Grik2 (Glutamate receptor ionotropic, kainate 2) in Mus musculus [P39087]

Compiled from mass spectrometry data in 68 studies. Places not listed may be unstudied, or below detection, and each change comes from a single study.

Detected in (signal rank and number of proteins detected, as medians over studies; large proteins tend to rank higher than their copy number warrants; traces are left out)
primary neurons; rank 2000 of 9200 (1 study)
thalamus; rank 3700 of 8800 (1 study)
dentate gyrus; rank 2700 of 4700 (1 study)
striatum; rank 3100 of 6100 (6 studies, 2300 to 4000)
cerebral cortex; rank 3500 of 6800 (4 studies, 2600 to 4600)
nucleus accumbens; rank 3100 of 5400 (1 study)
hippocampal neurons; rank 3600 of 7300 (2 studies)
hippocampus; rank 3200 of 5600 (18 studies, middle half 2900 to 3600)
prefrontal cortex; rank 3300 of 6200 (1 study)
cerebellum; rank 3500 of 6600 (5 studies, 1400 to 4100)
brain; rank 3600 of 6000 (20 studies, middle half 2700 to 4000)
cortical neurons; rank 4500 of 8600 (1 study)
cortex; rank 3700 of 5400 (2 studies, 2800 to 4600)
retina; rank 4600 of 7700 (1 study)
liver; rank 6200 of 11000 (1 study)
kidney; rank 7100 of 11000 (1 study)

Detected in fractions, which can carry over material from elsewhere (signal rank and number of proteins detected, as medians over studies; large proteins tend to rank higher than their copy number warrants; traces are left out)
brain, membranes; rank 830 of 3900 (1 study)
cerebral cortex, synaptoneurosomes; rank 1700 of 8600 (1 study)

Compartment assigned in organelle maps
plasma membrane; cortical neurons

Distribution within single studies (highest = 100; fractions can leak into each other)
brain 100, liver 37, kidney 24

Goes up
hippocampus of adult mice | type 2 diabetes (DMSO vehicle) vs healthy control | 1.7× (n=4)
polysome fraction from neocortex of CD-1 mice | E17 vs E15.5 | 2.1× (n=3)
spleen of C57BL/6J mice | 4 weeks vs 1 week of age | 1.7× (n=10)

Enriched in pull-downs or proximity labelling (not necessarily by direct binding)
cerebellum homogenates of 5-week-old mice | photosensitizer compound 2 vs control compound | quantified only in photosensitizer (n=3)
streptavidin pull-downs from mouse cells expressing ectromelia virus C15 protein constructs | C15-TurboID proximity labeling vs 802-TurboID control | quantified only in Turbo-C15 (n=5)
biotinylated proteins captured from hippocampal CA1 pyramidal neurons of mice | PSD95 intrabody-TurboID vs control TurboID, wild-type mice, 1 month | 4.7× (n=4)
biotinylated proteins captured from hippocampal CA1 pyramidal neurons of mice | PSD95 intrabody-TurboID vs control TurboID, AppNL-G-F mice, 1 month | 4.7× (n=4)
biotinylated proteins captured from hippocampal CA1 pyramidal neurons of mice | PSD95 intrabody-TurboID vs control TurboID, wild-type mice, 6 months | 3.7× (n=4)
biotinylated proteins captured from hippocampal CA1 pyramidal neurons of mice | PSD95 intrabody-TurboID vs control TurboID, AppNL-G-F mice, 6 months | 3.7× (n=4); this study has 3 more such comparisons

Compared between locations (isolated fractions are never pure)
Mus musculus | brain capillary fraction vs whole brain lysate | 5.3× lower (n=4)
Mus musculus synaptic membranes | cerebellum vs hippocampus, males | 1.7× lower (n=4)
Mus musculus | kidney vs brain | 4.2× lower (n=2)
Mus musculus | liver vs brain | 2.8× lower (n=2)
mouse neural stem cells | nucleus vs whole cell input | 3.2× higher (n=4)